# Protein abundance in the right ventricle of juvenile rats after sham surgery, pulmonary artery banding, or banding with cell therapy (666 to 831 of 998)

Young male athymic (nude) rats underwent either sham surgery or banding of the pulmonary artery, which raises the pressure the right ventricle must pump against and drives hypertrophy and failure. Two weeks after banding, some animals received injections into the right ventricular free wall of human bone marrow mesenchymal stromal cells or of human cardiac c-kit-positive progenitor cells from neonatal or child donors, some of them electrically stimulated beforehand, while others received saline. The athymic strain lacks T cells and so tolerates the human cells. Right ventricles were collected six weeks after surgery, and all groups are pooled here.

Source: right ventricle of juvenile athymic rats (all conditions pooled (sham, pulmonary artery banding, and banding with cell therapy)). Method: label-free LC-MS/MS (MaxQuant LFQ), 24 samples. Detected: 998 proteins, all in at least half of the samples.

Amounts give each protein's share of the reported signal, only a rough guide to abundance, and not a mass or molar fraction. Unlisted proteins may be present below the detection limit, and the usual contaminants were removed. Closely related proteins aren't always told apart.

Vesicle-associated membrane protein-associated protein A (Vapa) [Q9Z270]: 25 ppm; Eukaryotic translation initiation factor 2 subunit 1 (Eif2s1) [P68101]: 25 ppm; Small ribosomal subunit protein eS26 (Rps26) [P62856]: 24 ppm; Cytoglobin (Cygb) [Q921A4]: 24 ppm; Purine nucleoside phosphorylase (Pnp) [P85973]: 24 ppm; Septin-2 (Septin2) [Q91Y81]: 24 ppm; Large ribosomal subunit protein uL16 (Rpl10) [Q6PDV7]: 24 ppm, found in 23 of 24; Septin-11 (Septin11) [B3GNI6]: 24 ppm; Nucleosome assembly protein 1-like 4 (Nap1l4) [Q5U2Z3]: 24 ppm; Non-muscle caldesmon (Cald1) [Q62736]: 24 ppm, found in 23 of 24; Ras-related protein Rab-5A (Rab5a) [M0RC99]: 24 ppm; Glutathione peroxidase 3 (Gpx3) [P23764]: 24 ppm; Chloride intracellular channel protein 1 (Clic1) [Q6MG61]: 24 ppm; Myocardial zonula adherens protein (Myzap) [Q5EB94]: 24 ppm; Large ribosomal subunit protein eL14 (Rpl14) [Q63507]: 23 ppm; Complement C4 (C4) [P08649]: 23 ppm; Small integral membrane protein 20 (Smim20) [C0HLM6]: 23 ppm; Large ribosomal subunit protein P1 (Rplp1) [P19944]: 23 ppm; Heterogeneous nuclear ribonucleoprotein D0 (Hnrnpd) [Q9JJ54]: 23 ppm.
Cullin-associated NEDD8-dissociated protein 2 (Cand2) [Q9R0L4]: 23 ppm; Mitochondrial import receptor subunit TOM22 homolog (Tomm22) [Q75Q41]: 23 ppm; Caveolae-associated protein 3 (Cavin3) [Q9Z1H9]: 23 ppm; Palmdelphin (Palmd) [Q4KM62]: 23 ppm; Phospholipid hydroperoxide glutathione peroxidase (Gpx4) [P36970]: 23 ppm; T-kininogen 1 (Map1) [P01048]: 23 ppm; 26S proteasome regulatory subunit 8 (Psmc5) [P62198]: 22 ppm; Tubulin alpha-8 chain (Tuba8) [Q6AY56]: 22 ppm; Heat shock protein beta-3 (Hspb3) [Q9QZ58]: 22 ppm, found in 23 of 24; Trimeric intracellular cation channel type A (Tmem38a) [A6ZIQ8]: 22 ppm, found in 23 of 24; Large ribosomal subunit protein uL14 (Rpl23) [P62832]: 22 ppm; Aldo-keto reductase family 1 member A1 (Akr1a1) [P51635]: 22 ppm; S-phase kinase-associated protein 1 (Skp1) [Q6PEC4]: 22 ppm; Actin-related protein 2/3 complex subunit 2 (Arpc2) [P85970]: 22 ppm; Mitochondrial peptide methionine sulfoxide reductase (Msra) [Q923M1]: 22 ppm; UPF0598 protein C8orf82 homolog (Q642A4): 22 ppm; [Pyruvate dehydrogenase [acetyl-transferring]]-phosphatase 1, mitochondrial (Pdp1) [O88483]: 22 ppm; High mobility group protein B2 (Hmgb2) [P52925]: 22 ppm; Adenosine kinase (Adk) [Q64640]: 22 ppm.
Aflatoxin B1 aldehyde reductase member 2 (Akr7a2) [Q8CG45]: 22 ppm; Heterogeneous nuclear ribonucleoprotein C (Hnrnpc) [G3V9R8]: 22 ppm; Cathepsin B (Ctsb) [P00787]: 22 ppm; RNA-splicing ligase RtcB homolog (Rtcb) [Q6AYT3]: 22 ppm; 6-phosphogluconate dehydrogenase, decarboxylating (Pgd) [P85968]: 22 ppm; 26S proteasome regulatory subunit 4 (Psmc1) [P62193]: 21 ppm; Serine/arginine-rich splicing factor 2 (Srsf2) [Q6PDU1]: 21 ppm; Alpha-parvin (Parva) [Q9HB97]: 21 ppm; Polyadenylate-binding protein 1 (Pabpc1) [Q9EPH8]: 21 ppm; Ras-related protein Rab-7a (Rab7a) [P09527]: 21 ppm; F-actin-capping protein subunit alpha-1 (Capza1) [B2GUZ5]: 21 ppm; Small ribosomal subunit protein uS12 (Rps23) [P62268]: 21 ppm; Mitochondrial import receptor subunit TOM70 (Tomm70) [Q75Q39]: 20 ppm; Proteasome subunit beta type-2 (Psmb2) [P40307]: 20 ppm; Protein phosphatase 3 catalytic subunit alpha (Ppp3ca) [P63329]: 20 ppm, found in 21 of 24; Dolichyl-diphosphooligosaccharide--protein glycosyltransferase subunit 2 (Rpn2) [P25235]: 20 ppm; Protein phosphatase 1 regulatory subunit 7 (Ppp1r7) [Q5HZV9]: 20 ppm, found in 21 of 24; Heterogeneous nuclear ribonucleoprotein H2 (Hnrnph2) [Q6AY09]: 20 ppm, found in 22 of 24; Hypoxia up-regulated protein 1 (Hyou1) [Q63617]: 20 ppm.
Striated muscle-specific serine/threonine-protein kinase (Speg) [Q63638]: 20 ppm; Synaptic vesicle membrane protein VAT-1 homolog (Vat1) [Q3MIE4]: 19 ppm; Na(+)/H(+) exchange regulatory cofactor NHE-RF2 (Nherf2) [Q920G2]: 19 ppm; Glycine--tRNA ligase (Gars1) [Q5I0G4]: 19 ppm; Heterogeneous nuclear ribonucleoprotein L (Hnrnpl) [F1LQ48]: 19 ppm; Short transient receptor potential channel 2 (Trpc2) [Q9R283]: 19 ppm, found in 18 of 24; NAD(P)H-hydrate epimerase (Naxe) [B0BNM1]: 19 ppm; Vacuolar protein sorting-associated protein 29 (Vps29) [B2RZ78]: 19 ppm; Collagen alpha-2(I) chain (Col1a2) [P02466]: 19 ppm, found in 17 of 24; Ketimine reductase mu-crystallin (Crym) [Q9QYU4]: 19 ppm, found in 18 of 24; Quinone oxidoreductase-like protein 2 (B0BNC9): 19 ppm; eIF5-mimic protein 1 (Bzw2) [Q9WTT7]: 19 ppm; Synaptojanin-2-binding protein (Synj2bp) [Q9WVJ4]: 18 ppm; Hsp90 co-chaperone Cdc37 (Cdc37) [Q63692]: 18 ppm, found in 23 of 24; Small ribosomal subunit protein eS10 (Rps10) [P63326]: 18 ppm; C-1-tetrahydrofolate synthase, cytoplasmic (Mthfd1) [P27653]: 18 ppm; Serine/threonine-protein phosphatase 2A 55 kDa regulatory subunit B alpha isoform (Ppp2r2a/Ppp2r2d) [P36876]: 18 ppm, found in 16 of 24; Aldehyde dehydrogenase family 3 member A2 (Aldh3a2) [P30839]: 17 ppm; ATPase family AAA domain-containing protein 3A (Atad3a) [Q3KRE0]: 17 ppm.
Glia maturation factor beta (Gmfb) [Q63228]: 17 ppm, found in 23 of 24; Calpain small subunit 1 (Capns1) [Q64537]: 17 ppm; Bifunctional phosphoribosylaminoimidazole carboxylase/phosphoribosylaminoimidazole succinocarboxamide synthetase (Paics) [P51583]: 17 ppm; Proteasome subunit beta type-5 (Psmb5) [P28075]: 17 ppm, found in 23 of 24; Mitochondrial antiviral-signaling protein (Mavs) [Q66HG9]: 17 ppm; Prothrombin (F2) [P18292]: 17 ppm; Ras-related protein Rab-21 (Rab21) [Q6AXT5]: 17 ppm, found in 23 of 24; Phosphatidylinositol transfer protein alpha isoform (Pitpna) [P16446]: 17 ppm; Large ribosomal subunit protein uL18 (Rpl5) [P09895]: 17 ppm; Large ribosomal subunit protein eL34 (Rpl34) [P11250]: 17 ppm; Erlin-2 (Erlin2) [B5DEH2]: 17 ppm; cAMP-dependent protein kinase type II-alpha regulatory subunit (Prkar2a) [P12368]: 16 ppm; Small ribosomal subunit protein eS21 (Rps21) [P05765]: 16 ppm; 26S proteasome non-ATPase regulatory subunit 1 (Psmd1) [O88761]: 16 ppm; Inositol monophosphatase 1 (Impa1) [P97697]: 16 ppm; Complement component C9 (C9) [Q62930]: 16 ppm; Transmembrane emp24 domain-containing protein 10 (Tmed10) [Q63584]: 16 ppm, found in 22 of 24; Peroxisomal trans-2-enoyl-CoA reductase (Pecr) [Q9WVK3]: 16 ppm; Alpha-adducin (Add1) [Q63028]: 16 ppm.
Ribose-phosphate pyrophosphokinase 1 (Prps1/Prps2) [P60892]: 16 ppm; RNA-binding protein FXR1 (Fxr1) [Q5XI81]: 15 ppm, found in 20 of 24; Dihydropyrimidinase-related protein 3 (Dpysl3) [Q62952]: 15 ppm; Ras-related C3 botulinum toxin substrate 1 (Rac1) [Q6RUV5]: 15 ppm, found in 12 of 24; Peptidyl-prolyl cis-trans isomerase D (Ppid) [Q6DGG0]: 15 ppm; Enoyl-[acyl-carrier-protein] reductase, mitochondrial (Mecr) [Q9Z311]: 15 ppm; Protein ERGIC-53 (Lman1) [Q62902]: 15 ppm, found in 17 of 24; Cytochrome c oxidase subunit 1 (Mt-co1) [P05503]: 15 ppm; Platelet-activating factor acetylhydrolase IB subunit alpha (Pafah1b1) [P63004]: 15 ppm; Actin-related protein 2/3 complex subunit 1B (Arpc1b) [O88656]: 15 ppm, found in 23 of 24; Actin-related protein 2/3 complex subunit 1A (Arpc1a) [Q99PD4]: 15 ppm; Oxaloacetate tautomerase FAHD1, mitochondrial (Fahd1) [Q6AYQ8]: 15 ppm; 26S proteasome regulatory subunit 7 (Psmc2) [Q63347]: 14 ppm; Heterogeneous nuclear ribonucleoprotein Q (Syncrip) [Q7TP47]: 14 ppm, found in 23 of 24; Y-box-binding protein 1 (Ybx1/Ybx3) [P62961]: 14 ppm, found in 20 of 24; LIM and SH3 domain protein 1 (Lasp1) [Q99MZ8]: 14 ppm; Glutathione S-transferase LANCL1 (Lancl1) [Q9QX69]: 14 ppm; Inosine triphosphate pyrophosphatase (Itpa) [D3ZW55]: 14 ppm; 5'-AMP-activated protein kinase subunit gamma-1 (Prkag1) [P80385]: 14 ppm, found in 23 of 24.
Small ribosomal subunit protein eS6 (Rps6) [P62755]: 14 ppm, found in 12 of 24; PDZ and LIM domain protein 3 (Pdlim3) [Q66HS7]: 14 ppm; Sepiapterin reductase (Spr) [P18297]: 14 ppm; Transthyretin (Ttr) [P02767]: 14 ppm, found in 22 of 24; Leucyl-cystinyl aminopeptidase (Lnpep) [P97629]: 13 ppm; Fascin (Fscn1) [P85845]: 13 ppm, found in 23 of 24; Ubiquitin thioesterase OTUB1 (Otub1) [B2RYG6]: 13 ppm; Complex III assembly factor LYRM7 (Lyrm7) [B4F7A1]: 13 ppm; ATP-dependent 6-phosphofructokinase, platelet type (Pfkp) [P47860]: 13 ppm; Proteasome subunit beta type-3 (Psmb3) [P40112]: 13 ppm; AP-2 complex subunit alpha-2 (Ap2a2) [P18484]: 13 ppm; Glutathione S-transferase theta-2 (Gstt2) [P30713]: 13 ppm; Ethanolamine-phosphate cytidylyltransferase (Pcyt2) [O88637]: 12 ppm; PRA1 family protein 3 (Arl6ip5) [Q9ES40]: 12 ppm; Popeye domain-containing protein 1 (Popdc1) [Q3BCU4]: 12 ppm, found in 22 of 24; Inositol monophosphatase 2 (Impa2) [Q8CIN7]: 12 ppm; Translational activator of cytochrome c oxidase 1 (Taco1) [B2RYT9]: 12 ppm, found in 22 of 24; Septin-8 (Septin8) [B0BNF1]: 12 ppm; Large ribosomal subunit protein eL27 (Rpl27) [P61354]: 12 ppm.
Natriuretic peptides A (Nppa) [P01161]: 12 ppm, found in 19 of 24; Eukaryotic translation initiation factor 4H (Eif4h) [Q5XI72]: 12 ppm; C-reactive protein (Crp) [P48199]: 12 ppm; Echinoderm microtubule-associated protein-like 1 (Eml1) [Q4V8C3]: 12 ppm; Elongin-C (Eloc) [P83941]: 12 ppm, found in 23 of 24; Ankyrin-3 (Ank3) [O70511]: 12 ppm; Actin-related protein 2/3 complex subunit 5 (Arpc5) [Q4KLF8]: 12 ppm; Tubulin beta-2B chain (Tubb2b) [Q3KRE8]: 11 ppm; Protein SET (Set) [Q63945]: 11 ppm, found in 22 of 24; Neutral cholesterol ester hydrolase 1 (Nceh1) [B2GV54]: 11 ppm; Carbonic anhydrase 2 (Ca2) [P27139]: 11 ppm; Tripartite motif-containing protein 55 (Trim55) [Q5PQN5]: 11 ppm; Mitochondrial import inner membrane translocase subunit Tim8 B (Timm8b) [P62078]: 11 ppm, found in 20 of 24; Neural cell adhesion molecule 1 (Ncam1) [P13596]: 11 ppm, found in 20 of 24; Eukaryotic translation initiation factor 3 subunit H (Eif3h) [Q6P9U8]: 11 ppm, found in 23 of 24; DNA damage-binding protein 1 (Ddb1) [Q9ESW0]: 11 ppm; Vacuolar protein sorting-associated protein 26A (Vps26a) [Q6AY86]: 10 ppm; Myosin regulatory light polypeptide 9 (Myl9) [Q64122]: 10 ppm; Ras-related protein Rab-1A (Rab1A) [Q6NYB7]: 10 ppm.
Palladin (Palld) [P0C5E3]: 10 ppm, found in 17 of 24; SPARC (Sparc) [P16975]: 10 ppm, found in 21 of 24; Protein TANC2 (Tanc2) [F1LTE0]: 10 ppm, found in 23 of 24; Lambda-crystallin homolog (Cryl1) [Q811X6]: 10 ppm; Mannose-6-phosphate isomerase (Mpi) [Q68FX1]: 10 ppm; SAP domain-containing ribonucleoprotein (Sarnp) [Q498U4]: 10 ppm, found in 21 of 24; Microtubule-associated protein tau (Mapt) [P19332]: 10 ppm, found in 23 of 24; Glutathione S-transferase alpha-4 (Gsta4) [P14942]: 10 ppm, found in 20 of 24; DnaJ homolog subfamily B member 6 (Dnajb6) [Q6AYU3]: 9.9 ppm, found in 22 of 24; Dystrobrevin beta (Dtnb) [P84060]: 9.9 ppm, found in 19 of 24; ATP-dependent 6-phosphofructokinase, liver type (Pfkl) [P30835]: 9.9 ppm, found in 20 of 24; G-protein-signaling modulator 1 (Gpsm1) [Q9R080]: 9.7 ppm, found in 22 of 24; Carboxypeptidase Q (Cpq) [Q6IRK9]: 9.7 ppm; Signal transducer and activator of transcription 3 (Stat3) [P52631]: 9.7 ppm, found in 17 of 24.